Ggt5 (Glutathione hydrolase 5 proenzyme), Mus musculus

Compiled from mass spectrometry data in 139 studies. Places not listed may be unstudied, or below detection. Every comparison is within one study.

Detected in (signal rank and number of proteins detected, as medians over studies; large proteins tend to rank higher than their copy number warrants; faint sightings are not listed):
• kidney glomerulus	no. 360 of 8800 (1 study)
• cerebral microvessels	no. 670 of 2300 (1 study)
• gonadal white adipocytes	no. 1300 of 7600 (1 study)
• cortical thymic epithelial cells	no. 920 of 2900 (1 study)
• ovary	no. 1500 of 6900 (2 studies, 1100 to 2000)
• intestine	no. 1600 of 7600 (3 studies, 1500 to 1700)
• brain endothelial cells	no. 1300 of 4900 (4 studies, 630 to 2600)
• jejunum	no. 1600 of 7600 (2 studies, 1500 to 1800)
• subcutaneous white adipose tissue	no. 1500 of 6100 (3 studies, 1500 to 2000)
• glomeruli	no. 2000 of 9700 (1 study)
• ileum	no. 1600 of 6100 (1 study)
• large intestine	no. 1800 of 7300 (1 study)
• gonadal white adipose tissue	no. 670 of 1000 (1 study)
• gonadal adipose tissue	no. 1700 of 6400 (1 study)
• glomerulus	no. 1400 of 4200 (5 studies, 520 to 2100)
• Y1 cells	no. 1300 of 3400 (1 study)
• spleen	no. 1900 of 7000 (10 studies, middle half 1700 to 2800)
• podocytes	no. 1300 of 3500 (1 study)
• proximal colon	no. 1800 of 5900 (1 study)
• visceral adipose tissue	no. 1800 of 6300 (2 studies, 1400 to 2200)
• lymph node fibroblastic reticular cells	no. 1200 of 2800 (1 study)
• epididymal white adipose tissue	no. 1800 of 5500 (4 studies, 1500 to 2400)
• subcutaneous adipose tissue	no. 2000 of 6200 (2 studies, 1800 to 2200)
• muscle	no. 1500 of 3500 (1 study)
• small intestine	no. 2100 of 6000 (2 studies, 1300 to 2800)
• colon	no. 2100 of 6100 (6 studies, 1400 to 2800)
• bone marrow	no. 2400 of 7600 (2 studies, 2300 to 2500)
• stomach	no. 2400 of 7700 (3 studies, 1800 to 2600)
• liver-recruited macrophages	no. 1900 of 4600 (1 study)
• cardiomyocytes	no. 2200 of 5500 (1 study)
• naive CD4+ T cells	no. 2000 of 4200 (2 studies, 1900 to 2000)
• mesangial cells	no. 1800 of 3500 (1 study)
• distal colon	no. 2400 of 6000 (1 study)
• testis	no. 2900 of 8400 (3 studies, 2600 to 4400)
• tendon	no. 1700 of 3000 (2 studies, 1300 to 2200)
• adipose tissue	no. 2600 of 6500 (1 study)
• skeletal muscle	no. 2800 of 7500 (2 studies, 2000 to 3500)
• splenic red pulp macrophages	no. 2600 of 6400 (1 study)
• circle of Willis	no. 2200 of 4000 (1 study)
• cecum	no. 2300 of 4200 (1 study)
• heart left ventricle	no. 2600 of 5100 (2 studies, 2100 to 3200)
• brown adipose tissue	no. 3200 of 7000 (2 studies, 2300 to 4000)
• hepatocytes	no. 2800 of 5300 (2 studies, 2000 to 3600)
• thymus	no. 3500 of 7900 (2 studies, 3300 to 3700)
• diaphragm	no. 3100 of 6100 (1 study)
• heart	no. 2800 of 4900 (10 studies, middle half 2400 to 3100)
• liver	no. 3100 of 5700 (45 studies, middle half 2700 to 3400)
• brain	no. 3600 of 7800 (5 studies, 2600 to 6400)
• fibroblasts	no. 3700 of 7900 (1 study)
• sciatic nerve	no. 3500 of 7000 (3 studies, 2900 to 3600)
• forebrain	no. 3600 of 7600 (1 study)
• pericytes	no. 2900 of 5000 (1 study)
• pancreas	no. 3700 of 7400 (2 studies)
• liver sinusoidal endothelial cells	no. 3500 of 6500 (1 study)
• kidney	no. 3300 of 5800 (12 studies, middle half 2500 to 3700)
• right ventricle	no. 3100 of 4900 (1 study)
• thoracic aorta	no. 4000 of 7900 (1 study)
• microglia	no. 3800 of 6800 (4 studies, 3300 to 4600)
• left ventricle	no. 3300 of 5200 (2 studies, 3100 to 3600)
• blood myeloid cells	no. 3600 of 6000 (1 study)
• aorta	no. 3300 of 4800 (1 study)
• skin fibroblasts	no. 3500 of 5400 (1 study)
• bone marrow-derived macrophages	no. 3500 of 5100 (1 study)
• dorsal root ganglion	no. 4900 of 8800 (2 studies, 3000 to 6700)
• femur	no. 4100 of 6200 (1 study)
• forearm bone	no. 4200 of 6400 (1 study)
• striatum	no. 5000 of 8800 (1 study)
• spinal cord macrophages	no. 5800 of 8400 (1 study)

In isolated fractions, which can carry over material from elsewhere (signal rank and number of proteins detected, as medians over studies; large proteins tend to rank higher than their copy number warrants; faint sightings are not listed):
• adipocytes, extracellular vesicles	no. 330 of 1800 (1 study)
• brain microvessels, microvascular fragments	no. 770 of 9100 (1 study)
• spleen, integral membranes	no. 400 of 2200 (1 study)
• placenta, extracellular vesicles	no. 350 of 1200 (1 study)
• gonadal white adipocytes, culture medium	no. 1800 of 6900 (1 study)

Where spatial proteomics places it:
• plasma membrane	liver

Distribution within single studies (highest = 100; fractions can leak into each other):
• podocytes 100, mesangial cells 53
• kidney 100, liver 86, brain 39
• kidney 100, liver 89, brain 47
• subcutaneous white adipose tissue 100, small intestine 97, gonadal adipose tissue 86, large intestine 81, down to lung 11
• dorsal root ganglion 100, sciatic nerve 72, dorsal spinal cord 26, paw skin 17

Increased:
• distal colon of mice | treated vs untreated | 1.9x (n=8)
• heart tissue of mice | heterozygous Chchd10 mutant knock-in vs wild type | 1.4x (n=4)
• kidney of adult mice | unilateral ureteral obstruction vs sham operation | 8.3x (n=5)
• kidney of mice with hepatocyte-specific Uox deletion and control mice | liver-specific Uox knockout vs control | 1.6x (n=6)
• liver of adult male CD2F1 mice | C26 tumour-bearing cachexia vs PBS control, both vehicle-treated | 1.5x (n=4)
• liver of mice | treadmill exercise training vs sedentary, both on a high-fat diet | 1.5x (n=8)
• proximal colon of mice | treated vs untreated | 1.5x (n=8)
• spleen of C57BL/6J mice | 4 weeks vs 1 week of age | 1.5x (n=10)
• testis of 11-month-old male mice | human aromatase overexpression (AROM+) vs wild type | 11x (n=3)

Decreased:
• brain of C57BL/6J mice | 4 weeks vs 1 week of age | 1.7x (n=9)
• duodenum of adult MCPT5Cre x ST2f/f mast cell ST2 conditional knockout mice | Hpb infection (day 14) vs naive, in mast cell ST2 cKO mice | 1.8x (n=4)
• epididymal visceral white adipose tissue of mice | 4 weeks high-fat diet then 4 weeks chow vs 8 weeks regular chow | 1.8x (n=5)
• isolated glomeruli of mice | anti-THSD7A IgG vs control IgG, in wild-type mice | 1.7x (n=7)
• mitochondria isolated from liver of adult C3H/HeJ mice | DEN-induced tumor vs saline-treated liver | 8.3x (n=8)
• mitochondria isolated from liver of adult C3H/HeJ mice | DEN-induced tumor vs nontumor tissue of DEN-treated mice | 4.9x (n=9)
• livers of adult female mice after 24 h fasting | hepatocyte Tsc1 knockout with RagA GTP vs wild type | 1.9x (n=4)
• CD11b-positive microglia isolated from cerebrum of mice | APP NL-G-F knock-in vs wild type, 12 months old | 2.9x (n=3)
• primary hepatocytes isolated from liver of adult male C57BL/6NTac mice and 2D-cultured vs liver of adult male C57BL/6NTac mice | 24 h 2D culture of primary hepatocytes vs whole liver | 15x (n=8)

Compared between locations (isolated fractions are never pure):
• Mus musculus | brain capillary fraction vs whole brain lysate | 8.8x higher (n=4)
• Mus musculus | isolated brain endothelial cells vs full brain tissue | 26x higher (n=4)
• Mus musculus | distal vs proximal colon epithelium | 1.6x lower (n=4)
• Mus musculus | dorsal spinal cord vs dorsal root ganglia | 3.8x lower (n=6)
• Mus musculus | kidney vs brain | 2.6x higher (n=2)
• Mus musculus | kidney vs brain | 2.1x higher (n=2)
• Mus musculus | liver vs brain | 2.2x higher (n=2)
• Mus musculus | liver vs brain | 1.9x higher (n=2)
• Mus musculus | mesangial cells vs endothelial cells | quantified only in mesangial (n=5)
• Mus musculus | podocytes vs endothelial cells | quantified only in podocyte (n=5)